**panC (Pantothenate synthetase), Proteus mirabilis**

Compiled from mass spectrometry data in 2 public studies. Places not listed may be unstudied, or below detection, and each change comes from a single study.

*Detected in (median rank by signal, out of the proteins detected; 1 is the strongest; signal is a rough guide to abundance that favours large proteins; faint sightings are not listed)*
* biofilm (Proteus mirabilis with Escherichia coli); no. 410 of 5300 (1 study)
* biofilm (Proteus mirabilis with Enterococcus faecalis); no. 430 of 5000 (1 study)
* biofilm (Proteus mirabilis with Escherichia coli with Enterococcus faecalis); no. 500 of 5700 (1 study)
* cultured cells; no. 270 of 1700 (1 study)